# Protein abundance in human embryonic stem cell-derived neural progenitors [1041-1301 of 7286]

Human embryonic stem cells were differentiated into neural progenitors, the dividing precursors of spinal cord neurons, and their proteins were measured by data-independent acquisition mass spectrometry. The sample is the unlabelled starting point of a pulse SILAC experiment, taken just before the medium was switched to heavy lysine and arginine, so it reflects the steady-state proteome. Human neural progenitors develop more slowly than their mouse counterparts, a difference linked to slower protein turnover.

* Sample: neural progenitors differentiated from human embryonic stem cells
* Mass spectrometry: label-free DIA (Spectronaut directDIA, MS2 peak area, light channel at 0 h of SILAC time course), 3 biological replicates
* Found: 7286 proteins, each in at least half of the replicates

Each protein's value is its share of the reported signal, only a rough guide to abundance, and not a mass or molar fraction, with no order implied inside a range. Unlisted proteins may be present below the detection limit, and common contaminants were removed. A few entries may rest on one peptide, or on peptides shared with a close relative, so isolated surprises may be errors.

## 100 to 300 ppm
* AASS, Alpha-aminoadipic semialdehyde synthase, mitochondrial
* ABCF1, ATP-binding cassette sub-family F member 1
* ACAA2, 3-ketoacyl-CoA thiolase, mitochondrial
* ACO2, Aconitate hydratase, mitochondrial
* ACOX1, Peroxisomal acyl-coenzyme A oxidase 1
* ACTN2, Alpha-actinin-2
* ADAR, Double-stranded RNA-specific adenosine deaminase
* ADD1, Alpha-adducin
* ADRM1, Proteasomal ubiquitin receptor ADRM1
* ADSL, Adenylosuccinate lyase
* AIF1L, Allograft inflammatory factor 1-like
* AIFM1, Apoptosis-inducing factor 1, mitochondrial
* AIMP2, Aminoacyl tRNA synthase complex-interacting multifunctional protein 2
* ANXA7, Annexin A7
* AP1B1, AP-1 complex subunit beta-1
* AP1M1, AP-1 complex subunit mu-1
* AP3B1, AP-3 complex subunit beta-1
* APEH, Acylamino-acid-releasing enzyme
* ARHGDIA, Rho GDP-dissociation inhibitor 1
* ATAD3A, ATPase family AAA domain-containing protein 3A
* ATP5F1D, ATP synthase F(1) complex subunit delta, mitochondrial
* ATP5F1E/ATP5F1EP2, ATP synthase F(1) complex subunit epsilon, mitochondrial
* ATP5MF, ATP synthase F(0) complex subunit f, mitochondrial
* BAG6, Large proline-rich protein BAG6
* BOD1L1, Biorientation of chromosomes in cell division protein 1-like 1
* BRIX1, Ribosome biogenesis protein BRX1 homolog
* BTF3L4, Transcription factor BTF3 homolog 4
* CAP2, Adenylyl cyclase-associated protein 2
* CAPN2, Calpain-2 catalytic subunit
* CBX1, Chromobox protein homolog 1
* CCAR1, Cell division cycle and apoptosis regulator protein 1
* CDK2, Cyclin-dependent kinase 2
* CDK6, Cyclin-dependent kinase 6
* CFL2, Cofilin-2
* CHD3, Chromodomain-helicase-DNA-binding protein 3
* CHERP, Calcium homeostasis endoplasmic reticulum protein
* CHORDC1, Cysteine and histidine-rich domain-containing protein 1
* CIAPIN1, Anamorsin
* CLNS1A, Methylosome subunit pICln
* CNPY2, Protein canopy homolog 2
* COPS4, COP9 signalosome complex subunit 4
* COPS6, COP9 signalosome complex subunit 6
* COPZ1, Coatomer subunit zeta-1
* COX6C, Cytochrome c oxidase subunit 6C
* CPNE1, Copine-1
* CPNE3, Copine-3
* CPSF3, Cleavage and polyadenylation specificity factor subunit 3
* CRB2, Protein crumbs homolog 2
* CRKL, Crk-like protein
* CROCC, Rootletin
* CSTB, Cystatin-B
* CSTF2, Cleavage stimulation factor subunit 2
* CTBP1, C-terminal-binding protein 1
* CTNNBL1, Beta-catenin-like protein 1
* CWC15, Spliceosome-associated protein CWC15 homolog
* CYCS, Cytochrome c
* CYFIP1, Cytoplasmic FMR1-interacting protein 1
* CZIB, CXXC motif containing zinc binding protein
* DAD1, Dolichyl-diphosphooligosaccharide--protein glycosyltransferase subunit DAD1
* DBI, Acyl-CoA-binding protein
* DCAF7, DDB1- and CUL4-associated factor 7
* DCLK1, Serine/threonine-protein kinase DCLK1
* DCXR, L-xylulose reductase
* DDX18, ATP-dependent RNA helicase DDX18
* DDX46, Probable ATP-dependent RNA helicase DDX46
* DDX50, ATP-dependent RNA helicase DDX50
* DENR, Density-regulated protein
* DHFR, Dihydrofolate reductase
* DLAT, Dihydrolipoyllysine-residue acetyltransferase component of pyruvate dehydrogenase complex, mitochondrial
* DNAJC7, DnaJ homolog subfamily C member 7
* DNM2, Dynamin-2
* DNMT1, DNA (cytosine-5)-methyltransferase 1
* DPM1, Dolichol-phosphate mannosyltransferase subunit 1
* DR1, Protein Dr1
* DTD1, D-aminoacyl-tRNA deacylase 1
* EPB41, Protein 4.1
* EPB41L2, Band 4.1-like protein 2
* ETFB, Electron transfer flavoprotein subunit beta
* EXOSC4, Exosome complex component RRP41
* FADS2, Acyl-CoA 6-desaturase
* FAM136A, Protein FAM136A
* FN3KRP, Ketosamine-3-kinase
* GAR1, H/ACA ribonucleoprotein complex subunit 1
* GGCT, Gamma-glutamylcyclotransferase
* GLG1, Golgi apparatus protein 1
* GNAI3, Guanine nucleotide-binding protein G(i) subunit alpha-3
* GOT1, Aspartate aminotransferase, cytoplasmic
* GPX1, Glutathione peroxidase 1
* GPX4, Phospholipid hydroperoxide glutathione peroxidase GPX4
* GRB2, Growth factor receptor-bound protein 2
* GRSF1, G-rich sequence factor 1
* GSPT1, Eukaryotic peptide chain release factor GTP-binding subunit ERF3A
* GSPT2, Eukaryotic peptide chain release factor GTP-binding subunit ERF3B
* GSR, Glutathione reductase, mitochondrial
* HDGFL2, Hepatoma-derived growth factor-related protein 2
* HDLBP, Vigilin
* HNRNPUL1, Heterogeneous nuclear ribonucleoprotein U-like protein 1
* HPCA, Neuron-specific calcium-binding protein hippocalcin
* HSD17B7, 3-keto-steroid reductase/17-beta-hydroxysteroid dehydrogenase 7
* HSPA14, Heat shock 70 kDa protein 14
* HUWE1, E3 ubiquitin-protein ligase HUWE1
* IDE, Insulin-degrading enzyme
* IK, Protein Red
* IMPA1, Inositol monophosphatase 1
* INA, Alpha-internexin
* IPO4, Importin-4
* IPO9, Importin-9
* ISOC1, Isochorismatase domain-containing protein 1
* KIF21A, Kinesin-like protein KIF21A
* KIF2A, Kinesin-like protein KIF2A
* KTN1, Kinectin
* LAMP2, Lysosome-associated membrane glycoprotein 2
* LAP3, Cytosol aminopeptidase
* LARP1, La-related protein 1
* LIMA1, LIM domain and actin-binding protein 1
* LIN7A, Protein lin-7 homolog A
* LIN7C, Protein lin-7 homolog C
* LSS, Lanosterol synthase
* LTA4H, Leukotriene A-4 hydrolase
* LYPLA2, Acyl-protein thioesterase 2
* MAEA, E3 ubiquitin-protein transferase MAEA
* MAP2, Microtubule-associated protein 2
* MAP7D1, MAP7 domain-containing protein 1
* MARS1, Methionine--tRNA ligase, cytoplasmic
* MCTS1, Malignant T-cell-amplified sequence 1
* ME2, NAD-dependent malic enzyme, mitochondrial
* MLH1, DNA mismatch repair protein Mlh1
* MOB1B, MOB kinase activator 1B
* MOGS, Mannosyl-oligosaccharide glucosidase
* MOXD1, DBH-like monooxygenase protein 1
* MPST, 3-mercaptopyruvate sulfurtransferase
* MRPL12, Large ribosomal subunit protein bL12m
* MRPL45, Large ribosomal subunit protein mL45
* MSI1, RNA-binding protein Musashi homolog 1
* MSI2, RNA-binding protein Musashi homolog 2
* MT-ATP6, ATP synthase F(0) complex subunit a
* MTDH, Protein LYRIC
* MYBBP1A, Myb-binding protein 1A
* MYEF2, Myelin expression factor 2
* MYO1B, Unconventional myosin-Ib
* NAA10, N-alpha-acetyltransferase 10
* NAA50, N-alpha-acetyltransferase 50
* NCAM1, Neural cell adhesion molecule 1
* NCAPH, Condensin complex subunit 2
* NDUFA10, NADH dehydrogenase [ubiquinone] 1 alpha subcomplex subunit 10, mitochondrial
* NDUFA13, NADH dehydrogenase [ubiquinone] 1 alpha subcomplex subunit 13
* NOP2, 28S rRNA (cytosine(4447)-C(5))-methyltransferase
* NPC2, NPC intracellular cholesterol transporter 2
* NSDHL, Sterol-4-alpha-carboxylate 3-dehydrogenase, decarboxylating
* NSF, Vesicle-fusing ATPase
* NUDCD2, NudC domain-containing protein 2
* NUP133, Nuclear pore complex protein Nup133
* NUP50, Nuclear pore complex protein Nup50
* PACSIN2, Protein kinase C and casein kinase substrate in neurons protein 2
* PAFAH1B1, Platelet-activating factor acetylhydrolase IB subunit beta
* PALLD, Palladin
* PAPSS1, Bifunctional 3'-phosphoadenosine 5'-phosphosulfate synthase 1
* PCNP, PEST proteolytic signal-containing nuclear protein
* PCYOX1, Prenylcysteine oxidase 1
* PDAP1, 28 kDa heat- and acid-stable phosphoprotein
* PDCD2L, Programmed cell death protein 2-like
* PDCD4, Programmed cell death protein 4
* PDLIM5, PDZ and LIM domain protein 5
* PEA15, Astrocytic phosphoprotein PEA-15
* PGM2, Phosphopentomutase
* PIN1, Peptidyl-prolyl cis-trans isomerase NIMA-interacting 1
* PITPNB, Phosphatidylinositol transfer protein beta isoform
* PLOD3, Multifunctional procollagen lysine hydroxylase and glycosyltransferase LH3
* PLPBP, Pyridoxal phosphate homeostasis protein
* PNP, Purine nucleoside phosphorylase
* POLD1, DNA polymerase delta catalytic subunit
* POLR2A, DNA-directed RNA polymerase II subunit RPB1
* POLR2E, DNA-directed RNA polymerases I, II, and III subunit RPABC1
* PPIH, Peptidyl-prolyl cis-trans isomerase H
* PPME1, Protein phosphatase methylesterase 1
* PPP2R2A, Serine/threonine-protein phosphatase 2A 55 kDa regulatory subunit B alpha isoform
* PRKACB, cAMP-dependent protein kinase catalytic subunit beta
* PRP4K, Serine/threonine-protein kinase PRP4 homolog
* PRPF31, U4/U6 small nuclear ribonucleoprotein Prp31
* PRPF40A, Pre-mRNA-processing factor 40 homolog A
* PRPS1, Ribose-phosphate pyrophosphokinase 1
* PRXL2A, Peroxiredoxin-like 2A
* PSME2, Proteasome activator complex subunit 2
* PSME3, Proteasome activator complex subunit 3
* PTBP2, Polypyrimidine tract-binding protein 2
* PTK7, Inactive tyrosine-protein kinase 7
* PTPA, Serine/threonine-protein phosphatase 2A activator
* QDPR, Dihydropteridine reductase
* QPRT, Nicotinate-nucleotide pyrophosphorylase [carboxylating]
* RAB6B, Ras-related protein Rab-6B
* RANBP2, E3 SUMO-protein ligase RanBP2
* RHEB, GTP-binding protein Rheb
* RHOA, Transforming protein RhoA
* RPA3, Replication protein A 14 kDa subunit
* RPRD1B, Regulation of nuclear pre-mRNA domain-containing protein 1B
* RPS15, Small ribosomal subunit protein uS19
* RPS29, Small ribosomal subunit protein uS14
* RRP1B, Ribosomal RNA processing protein 1 homolog B
* RTN3, Reticulon-3
* SAFB, Scaffold attachment factor B1
* SEC61A1, Protein transport protein Sec61 subunit alpha isoform 1
* SEC61G, Protein transport protein Sec61 subunit gamma
* SH3GL1, Endophilin-A2
* SH3PXD2B, SH3 and PX domain-containing protein 2B
* SLC25A11, Mitochondrial 2-oxoglutarate/malate carrier protein
* SMARCA2, SWI/SNF-related matrix-associated actin-dependent regulator of chromatin subfamily A member 2
* SNRNP40, U5 small nuclear ribonucleoprotein 40 kDa protein
* SNW1, SNW domain-containing protein 1
* SNX12, Sorting nexin-12
* SNX3, Sorting nexin-3
* SNX6, Sorting nexin-6
* SON, Protein SON
* SORD, Sorbitol dehydrogenase
* SOX21, Transcription factor SOX-21
* SOX3, Transcription factor SOX-3
* SRP68, Signal recognition particle subunit SRP68
* SRP72, Signal recognition particle subunit SRP72
* SRPRB, Signal recognition particle receptor subunit beta
* SRSF5, Serine/arginine-rich splicing factor 5
* SSBP3, Single-stranded DNA-binding protein 3
* SUCLA2, Succinate--CoA ligase [ADP-forming] subunit beta, mitochondrial
* TARBP1, tRNA (guanosine(18)-2'-O)-methyltransferase TARBP1
* TAX1BP3, Tax1-binding protein 3
* TBCD, Tubulin-specific chaperone D
* TCEA2, Transcription elongation factor A protein 2
* TFAM, Transcription factor A, mitochondrial
* THAP11, THAP domain-containing protein 11
* THYN1, Thymocyte nuclear protein 1
* TIMM44, Mitochondrial import inner membrane translocase subunit TIM44
* TMED10, Transmembrane emp24 domain-containing protein 10
* TMEM109, Voltage-gated monoatomic cation channel TMEM109
* TOMM34, Mitochondrial import receptor subunit TOM34
* TP53BP1, TP53-binding protein 1
* TP53I3, Quinone oxidoreductase PIG3
* TPP2, Tripeptidyl-peptidase 2
* TRMT112, Multifunctional methyltransferase subunit TRM112-like protein
* TSN, Translin
* TTYH3, Protein tweety homolog 3
* TWF2, Twinfilin-2
* TXNDC12, Thioredoxin domain-containing protein 12
* UBAP2L, Ubiquitin-associated protein 2-like
* UBE2C, Ubiquitin-conjugating enzyme E2 C
* UBE2V2, Ubiquitin-conjugating enzyme E2 variant 2
* UGGT1, UDP-glucose:glycoprotein glucosyltransferase 1
* UQCR10, Cytochrome b-c1 complex subunit 9
* UQCRFS1, Cytochrome b-c1 complex subunit Rieske, mitochondrial
* UROD, Uroporphyrinogen decarboxylase
* VAPB, Vesicle-associated membrane protein-associated protein B/C
* VPS26A, Vacuolar protein sorting-associated protein 26A
* VPS29, Vacuolar protein sorting-associated protein 29
* VPS4A, Vacuolar protein sorting-associated protein 4A
* VTA1, Vacuolar protein sorting-associated protein VTA1 homolog
* WBP11, WW domain-binding protein 11
* WDHD1, WD repeat and HMG-box DNA-binding protein 1
* WDR82, WD repeat-containing protein 82
* XPO5, Exportin-5
* XRN2, 5'-3' exoribonuclease 2
* YKT6, Synaptobrevin homolog YKT6
* YTHDF3, YTH domain-containing family protein 3
* ZNF292, Zinc finger protein 292
* ZRANB2, Zinc finger Ran-binding domain-containing protein 2